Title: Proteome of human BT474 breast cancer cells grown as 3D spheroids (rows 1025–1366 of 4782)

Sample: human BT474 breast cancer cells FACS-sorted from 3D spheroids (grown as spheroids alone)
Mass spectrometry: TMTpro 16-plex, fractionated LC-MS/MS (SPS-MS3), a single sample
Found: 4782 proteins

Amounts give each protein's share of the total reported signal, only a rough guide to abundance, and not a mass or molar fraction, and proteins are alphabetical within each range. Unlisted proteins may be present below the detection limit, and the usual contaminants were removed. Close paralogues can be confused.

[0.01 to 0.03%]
ABHD11; ACBD3; ACOT9; ACTBL2; ADK; ADNP; ADPRS; ADSS2; AHNAK2; AK4; AKAP8L; AKAP9; ALDH1B1; ALYREF; ANKHD1; ANLN; AP1G1; AP2M1; AP3D1; AP3M1; ARF4.
ARF5; ARFGAP2; ARFIP1; ARL2; ARPC1B; ARPC4; ARPC5; ASH2L; ATP5F1C; ATP5F1E; ATP5PO; ATP6V1B2; ATXN2L; BLMH; BOP1; BTF3; BTF3L4; CA2; CALM2; CAMK2D; CANX.
CASP6; CAVIN1; CBX1; CD2BP2; CDC73; CDK5; CHD3; CHMP2A; CIAPIN1; CLUH; CNN3; CNOT3; COLGALT1; COPS4; CPOX; CPSF2; CRNKL1; CRYBG1; CSNK2B; CTBP2; CTR9.
DAZAP1; DBI; DDAH1; DHRS2; DIDO1; DKC1; DLAT; DNAJA1; DNAJB11; DNAJC8; DPP9; DSTN; DTYMK; DUSP3; DYNC1I2; DYNC1LI1; EBNA1BP2; ECI1; ECPAS; EDC4; EHD2.
EHD4; EIF1AY; EIF2S3; EIF3H; EIF3M; EIF4E; EIF5B; EPN1; EPN3; EPS8L1; EPS8L2; EVPL; FAM114A1; FAM120A; FAM98B; FBL; FKBP15; FKBP2; FKBP5; FKBP9; FLAD1.
FNTA; FTO; FUCA2; FXR2; GALE; GALK1; GALNT2; GAPVD1; GET3; GMFB; GNPDA1; GORASP2; GPKOW; GRIPAP1; GSK3A; GSTZ1; GTF2F1; GTF3C5; H1-4; H2BC20P; HEBP2.
HGS; HIBCH; HIP1R; HMBS; HPRT1; HTATSF1; IAH1; INF2; IST1; ITCH; ITGB1; IVD; KIAA1217; KLC2; KLC4; LAMB1; LARP4; LIG1; LIG3; LMAN1; LRPAP1.
LRRFIP1; LRSAM1; LSM4; MEMO1; METTL14; MFAP1; MPI; MRPL1; MRPL11; MRPL15; MRPL45; MRPS22; MRPS23; MRPS27; MSH6; MTA1; MVK; MYL6; NAPA; NAPRT; NBN.
NCAPD2; NCBP1; NCBP2; NCKAP1; NCOA5; NDRG1; NIT1; NMT1; NOL11; NOLC1; NPEPL1; NUCKS1; NUDCD1; NUDT3; NUP133; NUP153; NUP37; NUP43; NUP88; OGT; P4HA1.
PAAF1; PALLD; PAPOLA; PARN; PAWR; PBDC1; PCMT1; PCYT1A; PCYT2; PDCD10; PDCD4; PDCD6; PDIA5; PDLIM1; PDP1; PDPR; PES1; PFAS; PFKM; PGAM5; PGM2.
PGM3; PITPNA; PLD3; PLS1; PMPCB; PNPT1; POLR2H; PPFIBP1; PPM1A; PPP1CB; PPP4R3A; PPP6R3; PPT1; PQBP1; PRDX3; PRKAR2A; PRKRA; PRPF3; PRPF4; PRRC1; PSMB2.
PSMB7; PSMD4; PTGES3; PTGR1; PTGR2; PUS1; RAB11B; RAB6A; RABGAP1; RALY; RAVER1; RBBP5; RBM22; RBM8A; RCC1; RCN1; RDX; RECQL; RFC5; RIC8A; RO60.
ROCK1; RPA2; RPA3; RPL12; RPL13; RPL26L1; RPL27A; RPL3; RPL30; RPL36; RPRD1A; RPRD1B; RPS10P5; RPS18; RPS21; RPS24; RPS25; RPS6KA1; RPS6KB1; RWDD4; SAFB.
SAFB2; SBDS; SDHA; SEC23B; SERPINB9; SETD3; SETD7; SH3GLB1; SKIC8; SLC4A1AP; SLTM; SMARCB1; SMARCC1; SMCHD1; SMU1; SNRPB2; SNRPE; SNX17; SNX5; SORD; SRP14.
SRP9; SRRM1; SRSF2; STAG2; STAU2; STK3; STMN1; STRBP; SULT2B1; SWAP70; TACO1; TBCB; TERF2IP; THUMPD3; THYN1; TIMM44; TLN2; TMED10; TMOD3; TOLLIP; TOM1L1.
TP53BP1; TPD52; TPD52L2; TWF1; TWF2; UAP1L1; UBA3; UBA5; UBAP2L; UBE2K; UBFD1; UBR5; UCHL3; UNC45A; UQCRC1; USP10; UTRN; VAPB; VAT1; VBP1; VDAC1.
VPS13C; WBP11; WDR77; XPOT; ZC3H15; ZRANB2.